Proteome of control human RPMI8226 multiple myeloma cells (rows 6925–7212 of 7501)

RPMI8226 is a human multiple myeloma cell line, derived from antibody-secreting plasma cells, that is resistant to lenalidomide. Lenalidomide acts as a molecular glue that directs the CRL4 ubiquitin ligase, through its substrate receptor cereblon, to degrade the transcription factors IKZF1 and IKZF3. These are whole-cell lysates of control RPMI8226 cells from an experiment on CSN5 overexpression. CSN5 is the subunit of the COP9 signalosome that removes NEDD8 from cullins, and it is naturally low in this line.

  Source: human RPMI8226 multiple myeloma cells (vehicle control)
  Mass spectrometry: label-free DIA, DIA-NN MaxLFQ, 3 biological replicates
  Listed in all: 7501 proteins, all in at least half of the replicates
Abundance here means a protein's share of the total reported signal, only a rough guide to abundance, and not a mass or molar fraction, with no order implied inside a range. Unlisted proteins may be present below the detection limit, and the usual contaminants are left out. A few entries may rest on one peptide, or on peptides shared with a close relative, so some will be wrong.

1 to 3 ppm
ABCC5 (ATP-binding cassette sub-family C member 5) [O15440]; ABHD15 (Protein ABHD15) [Q6UXT9]; ADAP2 (Arf-GAP with dual PH domain-containing protein 2) [Q9NPF8]; AGFG2 (Arf-GAP domain and FG repeat-containing protein 2) [O95081]; AKNA (Microtubule organization protein AKNA) [Q7Z591]; ALKBH1 (Nucleic acid dioxygenase ALKBH1) [Q13686]; AMD1 (S-adenosylmethionine decarboxylase proenzyme) [P17707]; APLP2 (Amyloid beta precursor like protein 2) [Q06481]; ARHGAP25 (Rho GTPase-activating protein 25) [P42331]; ARHGEF10L (Rho guanine nucleotide exchange factor 10-like protein) [Q9HCE6]; ARID5A (AT-rich interactive domain-containing protein 5A) [Q03989]; ARMC5 (Armadillo repeat-containing protein 5) [Q96C12]; ASPM (Abnormal spindle-like microcephaly-associated protein) [Q8IZT6]; ATAD5 (ATPase family AAA domain-containing protein 5) [Q96QE3]; ATAT1 (Alpha-tubulin N-acetyltransferase 1) [Q5SQI0]; ATP11A (Phospholipid-transporting ATPase IH) [P98196]; ATP5IF1 (ATPase inhibitor, mitochondrial) [Q9UII2]; ATP6V1G2 (V-type proton ATPase subunit G 2) [O95670]; ATXN7L3 (Ataxin-7-like protein 3) [Q14CW9]; AZI2 (5-azacytidine-induced protein 2) [Q9H6S1]; B4GAT1 (Beta-1,4-glucuronyltransferase 1) [O43505]; BCDIN3D (RNA 5'-monophosphate methyltransferase) [Q7Z5W3]; BIK (Bcl-2-interacting killer) [Q13323]; BIRC3 (Baculoviral IAP repeat-containing protein 3) [Q13489]; BLTP3B (Bridge-like lipid transfer protein family member 3B) [A0JNW5]; BORCS8 (BLOC-1-related complex subunit 8) [Q96FH0]; BRF1 (Transcription factor IIIB 90 kDa subunit) [Q92994]; BRPF3 (Bromodomain and PHD finger-containing protein 3) [Q9ULD4].
BTBD10 (BTB/POZ domain-containing protein 10) [Q9BSF8]; C2CD2 (C2 domain-containing protein 2) [Q9Y426]; CARD16 (Caspase recruitment domain-containing protein 16) [Q5EG05]; CASP8AP2 (CASP8-associated protein 2) [Q9UKL3]; CBX2 (Chromobox protein homolog 2) [Q14781]; CBX7 (Chromobox protein homolog 7) [O95931]; CCDC91 (Coiled-coil domain-containing protein 91) [Q7Z6B0]; CCL3/CCL3L1 (C-C motif chemokine 3) [P10147]; CCND2 (G1/S-specific cyclin-D2) [P30279]; CCNYL1 (Cyclin-Y-like protein 1) [Q8N7R7]; CCP110 (Centriolar coiled-coil protein of 110 kDa) [O43303]; CDC7 (Cell division cycle 7-related protein kinase) [O00311]; CDK2AP2 (Cyclin-dependent kinase 2-associated protein 2) [O75956]; CENPO (Centromere protein O) [Q9BU64]; CEP152 (Centrosomal protein of 152 kDa) [O94986]; CEP250 (Centrosome-associated protein CEP250) [Q9BV73]; CEP41 (Centrosomal protein of 41 kDa) [Q9BYV8]; CEP68 (Centrosomal protein of 68 kDa) [Q76N32]; CHMP4C (Charged multivesicular body protein 4c) [Q96CF2]; CHST11 (Carbohydrate sulfotransferase 11) [Q9NPF2]; CHTF8 (Chromosome transmission fidelity protein 8 homolog) [P0CG13]; CISD3 (CDGSH iron-sulfur domain-containing protein 3, mitochondrial) [P0C7P0]; CLCN6 (H(+)/Cl(-) exchange transporter 6) [P51797]; CLTCL1 (Clathrin heavy chain 2) [P53675]; CNEP1R1 (Nuclear envelope phosphatase-regulatory subunit 1) [Q8N9A8]; CNTROB (Centrobin) [Q8N137]; COL6A1 (Collagen alpha-1(VI) chain) [P12109]; COPS9 (COP9 signalosome complex subunit 9) [Q8WXC6].
CRACDL (CRACD-like protein) [Q6NV74]; CRYBG3 (Very large A-kinase anchor protein) [Q68DQ2]; CSGALNACT2 (Chondroitin sulfate N-acetylgalactosaminyltransferase 2) [Q8N6G5]; CSNK1G3 (Casein kinase I isoform gamma-3) [Q9Y6M4]; CST3 (Cystatin-C) [P01034]; CTIF (CBP80/20-dependent translation initiation factor) [O43310]; CTNNBIP1 (Beta-catenin-interacting protein 1) [Q9NSA3]; CYB561D2 (Transmembrane reductase CYB561D2) [O14569]; DBF4 (Protein DBF4 homolog A) [Q9UBU7]; DCAF16 (DDB1- and CUL4-associated factor 16) [Q9NXF7]; DCP1B (mRNA-decapping enzyme 1B) [Q8IZD4]; DENND3 (DENN domain-containing protein 3) [A2RUS2]; DNAJC12 (DnaJ homolog subfamily C member 12) [Q9UKB3]; DTD2 (D-aminoacyl-tRNA deacylase 2) [Q96FN9]; DUSP14 (Dual specificity protein phosphatase 14) [O95147]; EFNA4 (Ephrin-A4) [P52798]; ELFN2 (Protein phosphatase 1 regulatory subunit 29) [Q5R3F8]; ELOVL6 (Very long chain fatty acid elongase 6) [Q9H5J4]; EPC1 (Enhancer of polycomb homolog 1) [Q9H2F5]; EPHB4 (Ephrin type-B receptor 4) [P54760]; ERF (ETS domain-containing transcription factor ERF) [P50548]; ETS1 (Protein C-ets-1) [P14921]; EXT2 (Exostosin-2) [Q93063]; F8A1 (40-kDa huntingtin-associated protein) [P23610]; FAAH (Fatty-acid amide hydrolase 1) [O00519]; FAAP100 (Fanconi anemia core complex-associated protein 100) [Q0VG06]; FAM117A (Protein FAM117A) [Q9C073]; FAM120C (Constitutive coactivator of PPAR-gamma-like protein 2) [Q9NX05].
FAM156A (Protein FAM156A/FAM156B) [Q8NDB6]; FAM185A (Protein FAM185A) [Q8N0U4]; FAM76A (Protein FAM76A) [Q8TAV0]; FAM83H (Protein FAM83H) [Q6ZRV2]; FBXL17 (F-box/LRR-repeat protein 17) [Q9UF56]; FBXO28 (F-box only protein 28) [Q9NVF7]; FKRP (Ribitol 5-phosphate transferase FKRP) [Q9H9S5]; FOXP4 (Forkhead box protein P4) [Q8IVH2]; FUT11 (GDP-fucose protein O-fucosyltransferase 4) [Q495W5]; GABPB1 (GA-binding protein subunit beta-1) [Q06547]; GALNT10 (Polypeptide N-acetylgalactosaminyltransferase 10) [Q86SR1]; GALT (Galactose-1-phosphate uridylyltransferase) [P07902]; GATAD1 (GATA zinc finger domain-containing protein 1) [Q8WUU5]; GEN1 (Flap endonuclease GEN homolog 1) [Q17RS7]; GK2 (Glycerol kinase 2) [Q14410]; GLB1L2 (Beta-galactosidase-1-like protein 2) [Q8IW92]; GLIPR2 (Golgi-associated plant pathogenesis-related protein 1) [Q9H4G4]; GLS2 (Glutaminase liver isoform, mitochondrial) [Q9UI32]; HEMK2 (Methyltransferase HEMK2) [Q9Y5N5]; HIGD2A (HIG1 domain family member 2A, mitochondrial) [Q9BW72]; HNRNPA1L2 (Heterogeneous nuclear ribonucleoprotein A1-like 2) [Q32P51]; ICE2 (Little elongation complex subunit 2) [Q659A1]; IFT122 (Intraflagellar transport protein 122 homolog) [Q9HBG6]; IFT172 (Intraflagellar transport protein 172 homolog) [Q9UG01]; IFT46 (Intraflagellar transport protein 46 homolog) [Q9NQC8]; IFT74 (Intraflagellar transport protein 74 homolog) [Q96LB3]; INO80E (INO80 complex subunit E) [Q8NBZ0]; IRF7 (Interferon regulatory factor 7) [Q92985].
IRF9 (Interferon regulatory factor 9) [Q00978]; ITGB3BP (Centromere protein R) [Q13352]; ITPRIPL1 (Inositol 1,4,5-trisphosphate receptor-interacting protein-like 1) [Q6GPH6]; JAG2 (Protein jagged-2) [Q9Y219]; KAT14 (Cysteine-rich protein 2-binding protein) [Q9H8E8]; KAT6A (Histone acetyltransferase KAT6A) [Q92794]; KIAA0586 (Protein TALPID3) [Q9BVV6]; KIAA1755 (Uncharacterized protein KIAA1755) [Q5JYT7]; KLHL24 (Kelch-like protein 24) [Q6TFL4]; KMT2C (Histone-lysine N-methyltransferase 2C) [Q8NEZ4]; KMT5C (Histone-lysine N-methyltransferase KMT5C) [Q86Y97]; KXD1 (KxDL motif-containing protein 1) [Q9BQD3]; LIPT1 (Lipoyl amidotransferase LIPT1, mitochondrial) [Q9Y234]; LRRC14 (Leucine-rich repeat-containing protein 14) [Q15048]; LRRC14B (Leucine-rich repeat-containing protein 14B) [A6NHZ5]; LRRC28 (Leucine-rich repeat-containing protein 28) [Q86X40]; LRRC58 (Leucine-rich repeat-containing protein 58) [Q96CX6]; LSM11 (U7 snRNA-associated Sm-like protein LSm11) [P83369]; LYN (Tyrosine-protein kinase Lyn) [P07948]; LZTR1 (Leucine-zipper-like transcriptional regulator 1) [Q8N653]; MAFF (Transcription factor MafF) [Q9ULX9]; MALRD1 (MAM and LDL-receptor class A domain-containing protein 1) [Q5VYJ5]; MAP3K21 (Mitogen-activated protein kinase kinase kinase 21) [Q5TCX8]; MAST3 (Microtubule-associated serine/threonine-protein kinase 3) [O60307]; MBLAC1 (Metallo-beta-lactamase domain-containing protein 1) [A4D2B0]; MCF2L (Guanine nucleotide exchange factor DBS) [O15068]; MED7 (Mediator of RNA polymerase II transcription subunit 7) [O43513]; MEX3C (RNA-binding E3 ubiquitin-protein ligase MEX3C) [Q5U5Q3].
MFGE8 (Lactadherin) [Q08431]; MFSD12 (Major facilitator superfamily domain-containing protein 12) [Q6NUT3]; MFSD8 (Major facilitator superfamily domain-containing protein 8) [Q8NHS3]; MLLT10 (Protein AF-10) [P55197]; MNT (Max-binding protein MNT) [Q99583]; MPP2 (MAGUK p55 subfamily member 2) [Q14168]; MR1 (Major histocompatibility complex class I-related protein 1) [Q95460]; MTCL2 (Microtubule cross-linking factor 2) [O94964]; MTMR9 (Myotubularin-related protein 9) [Q96QG7]; MYOF (Myoferlin) [Q9NZM1]; NACA4P (Putative nascent polypeptide-associated complex subunit alpha-like protein) [Q9BZK3]; NAIF1 (Nuclear apoptosis-inducing factor 1) [Q69YI7]; NCAM1 (Neural cell adhesion molecule 1) [P13591]; NES (Nestin) [P48681]; NEU3 (Sialidase-3) [Q9UQ49]; NFKBIL1 (NF-kappa-B inhibitor-like protein 1) [Q9UBC1]; NHSL3 (NHS-like protein 3) [Q9P206]; NR1H2 (Oxysterols receptor LXR-beta) [P55055]; NSD1 (Histone-lysine N-methyltransferase, H3 lysine-36 specific) [Q96L73]; NXT2 (NTF2-related export protein 2) [Q9NPJ8]; ORMDL1 (ORM1-like protein 1) [Q9P0S3]; ORMDL3 (ORM1-like protein 3) [Q8N138]; OTUB2 (Ubiquitin thioesterase OTUB2) [Q96DC9]; OTUD3 (OTU domain-containing protein 3) [Q5T2D3]; PACS2 (Phosphofurin acidic cluster sorting protein 2) [Q86VP3]; PAM (Peptidyl-glycine alpha-amidating monooxygenase) [P19021]; PCGF6 (Polycomb group RING finger protein 6) [Q9BYE7]; PCK1 (Phosphoenolpyruvate carboxykinase, cytosolic [GTP]) [P35558].
PEAK1 (Inactive tyrosine-protein kinase PEAK1) [Q9H792]; PEDS1 (Plasmanylethanolamine desaturase 1) [A5PLL7]; PEX13 (Peroxisomal membrane protein PEX13) [Q92968]; PFKFB3 (6-phosphofructo-2-kinase/fructose-2,6-bisphosphatase 3) [Q16875]; PGPEP1 (Pyroglutamyl-peptidase 1) [Q9NXJ5]; PHF1 (PHD finger protein 1) [O43189]; PHF12 (PHD finger protein 12) [Q96QT6]; PIBF1 (Progesterone-induced-blocking factor 1) [Q8WXW3]; PLCD1 (1-phosphatidylinositol 4,5-bisphosphate phosphodiesterase delta-1) [P51178]; PLEKHM2 (Pleckstrin homology domain-containing family M member 2) [Q8IWE5]; PLPP5 (Phospholipid phosphatase 5) [Q8NEB5]; POGLUT2 (Protein O-glucosyltransferase 2) [Q6UW63]; POLK (DNA polymerase kappa) [Q9UBT6]; PPIP5K1 (Inositol hexakisphosphate and diphosphoinositol-pentakisphosphate kinase 1) [Q6PFW1]; PPP1R12B (Protein phosphatase 1 regulatory subunit 12B) [O60237]; PPP2R5B (Serine/threonine-protein phosphatase 2A 56 kDa regulatory subunit beta isoform) [Q15173]; PRELID1 (PRELI domain-containing protein 1, mitochondrial) [Q9Y255]; PRELID3B (PRELI domain containing protein 3B) [Q9Y3B1]; PRICKLE3 (Prickle planar cell polarity protein 3) [O43900]; PRKCE (Protein kinase C epsilon type) [Q02156]; PRRG2 (Transmembrane gamma-carboxyglutamic acid protein 2) [O14669]; PTPN12 (Tyrosine-protein phosphatase non-receptor type 12) [Q05209]; PTPN18 (Tyrosine-protein phosphatase non-receptor type 18) [Q99952]; PTPRG (Receptor-type tyrosine-protein phosphatase gamma) [P23470]; PYURF (Protein preY, mitochondrial) [Q96I23]; RAB2B (Ras-related protein Rab-2B) [Q8WUD1]; RAD51B (DNA repair protein RAD51 homolog 2) [O15315]; RAD54L2 (Helicase ARIP4) [Q9Y4B4].
RAD9A (Cell cycle checkpoint control protein RAD9A) [Q99638]; RBAK (RB-associated KRAB zinc finger protein) [Q9NYW8]; RFX7 (DNA-binding protein RFX7) [Q2KHR2]; RHPN2 (Rhophilin-2) [Q8IUC4]; RILPL2 (RILP-like protein 2) [Q969X0]; RLF (Zinc finger protein Rlf) [Q13129]; RNF4 (E3 ubiquitin-protein ligase RNF4) [P78317]; RNFT1 (E3 ubiquitin-protein ligase RNFT1) [Q5M7Z0]; RNFT2 (E3 ubiquitin-protein ligase RNFT2) [Q96EX2]; RPL39/RPL39P5 (Large ribosomal subunit protein eL39) [P62891]; RPS6KC1 (Ribosomal protein S6 kinase delta-1) [Q96S38]; RRAS2 (Ras-related protein R-Ras2) [P62070]; RTEL1 (Regulator of telomere elongation helicase 1) [Q9NZ71]; RUSC1 (AP-4 complex accessory subunit RUSC1) [Q9BVN2]; SARAF (Store-operated calcium entry-associated regulatory factor) [Q96BY9]; SEC16B (Protein transport protein Sec16B) [Q96JE7]; SEC61A2 (Protein transport protein Sec61 subunit alpha isoform 2) [Q9H9S3]; SGO2 (Shugoshin 2) [Q562F6]; SHQ1 (Protein SHQ1 homolog) [Q6PI26]; SHROOM3 (Protein Shroom3) [Q8TF72]; SINHCAF (SIN3-HDAC complex-associated factor) [Q9NP50]; SLC12A4 (Solute carrier family 12 member 4) [Q9UP95]; SLC48A1 (Heme transporter HRG1) [Q6P1K1]; SMIM12 (Small integral membrane protein 12) [Q96EX1]; SMIM13 (Small integral membrane protein 13) [P0DJ93]; SMPD3 (Sphingomyelin phosphodiesterase 3) [Q9NY59]; SNAPC4 (snRNA-activating protein complex subunit 4) [Q5SXM2]; SNX13 (Sorting nexin-13) [Q9Y5W8].
SNX19 (Sorting nexin-19) [Q92543]; SP4 (Transcription factor Sp4) [Q02446]; SPATA33 (Spermatogenesis-associated protein 33) [Q96N06]; SPG11 (Spatacsin) [Q96JI7]; SPTY2D1 (Protein SPT2 homolog) [Q68D10]; SSBP4 (Single-stranded DNA-binding protein 4) [Q9BWG4]; SSH2 (Protein phosphatase Slingshot homolog 2) [Q76I76]; SSX2IP (Afadin- and alpha-actinin-binding protein) [Q9Y2D8]; SWI5 (DNA repair protein SWI5 homolog) [Q1ZZU3]; TAB3 (TGF-beta-activated kinase 1 and MAP3K7-binding protein 3) [Q8N5C8]; TADA2B (Transcriptional adapter 2-beta) [Q86TJ2]; TAF1C (TATA box-binding protein-associated factor RNA polymerase I subunit C) [Q15572]; TAF9B (Transcription initiation factor TFIID subunit 9B) [Q9HBM6]; TAX1BP1 (Tax1-binding protein 1) [Q86VP1]; TBC1D14 (TBC1 domain family member 14) [Q9P2M4]; TCEANC2 (Transcription elongation factor A N-terminal and central domain-containing protein 2) [Q96MN5]; TFE3 (Transcription factor E3) [P19532]; TGOLN2 (Trans-Golgi network integral membrane protein 2) [O43493]; THEMIS2 (Protein THEMIS2) [Q5TEJ8]; TLNRD1 (Talin rod domain-containing protein 1) [Q9H1K6]; TLR6 (Toll-like receptor 6) [Q9Y2C9]; TMEM50B (Transmembrane protein 50B) [P56557]; TMEM63C (Osmosensitive cation channel TMEM63C) [Q9P1W3]; TNFAIP8L1 (Tumor necrosis factor alpha-induced protein 8-like protein 1) [Q8WVP5]; TNFRSF14 (Tumor necrosis factor receptor superfamily member 14) [Q92956]; TRAF6 (TNF receptor-associated factor 6) [Q9Y4K3]; TRAF7 (E3 ubiquitin-protein ligase TRAF7) [Q6Q0C0]; TRIB3 (Tribbles homolog 3) [Q96RU7].
TRIM59 (Tripartite motif-containing protein 59) [Q8IWR1]; TROAP (Tastin) [Q12815]; TSC22D2 (TSC22 domain family protein 2) [O75157]; TUBE1 (Tubulin epsilon chain) [Q9UJT0]; TUBGCP5 (Gamma-tubulin complex component 5) [Q96RT8]; TUSC2 (Tumor suppressor candidate 2) [O75896]; UBN2 (Ubinuclein-2) [Q6ZU65]; UBR3 (E3 ubiquitin-protein ligase UBR3) [Q6ZT12]; UBXN8 (UBX domain-containing protein 8) [O00124]; UEVLD (Ubiquitin-conjugating enzyme E2 variant 3) [Q8IX04]; USP12 (Ubiquitin carboxyl-terminal hydrolase 12) [O75317]; VPS13D (Intermembrane lipid transfer protein VPS13D) [Q5THJ4]; WEE1 (Wee1-like protein kinase) [P30291]; WWC1 (Protein KIBRA) [Q8IX03]; WWC3 (Protein WWC3) [Q9ULE0]; ZBED4 (Zinc finger BED domain-containing protein 4) [O75132]; ZBTB48 (Zinc finger and BTB domain-containing protein 48) [P10074]; ZC3H3 (Zinc finger CCCH domain-containing protein 3) [Q8IXZ2]; ZFP62 (Zinc finger protein 62 homolog) [Q8NB50]; ZFPM1 (Zinc finger protein ZFPM1) [Q8IX07]; ZMYM6 (Zinc finger MYM-type protein 6) [O95789]; ZNF263 (Zinc finger protein 263) [O14978]; ZNF276 (Zinc finger protein 276) [Q8N554]; ZNF280D (Zinc finger protein 280D) [Q6N043]; ZNF3 (Zinc finger protein 3) [P17036]; ZNF516 (Zinc finger protein 516) [Q92618]; ZNF552 (Zinc finger protein 552) [Q9H707]; ZNF692 (Zinc finger protein 692) [Q9BU19].
ZNF770 (Zinc finger protein 770) [Q6IQ21]; ZNF816 (Zinc finger protein 816) [Q0VGE8]; ZNF92 (Zinc finger protein 92) [Q03936]; ZNFX1 (NFX1-type zinc finger-containing protein 1) [Q9P2E3]; ZNG1F (Zinc-regulated GTPase metalloprotein activator 1F) [Q4V339]; ZRANB3 (DNA annealing helicase and endonuclease ZRANB3) [Q5FWF4]; ZRSR2 (U2 small nuclear ribonucleoprotein auxiliary factor 35 kDa subunit-related protein 2) [Q15696]; ZSCAN26 (Zinc finger and SCAN domain-containing protein 26) [Q16670].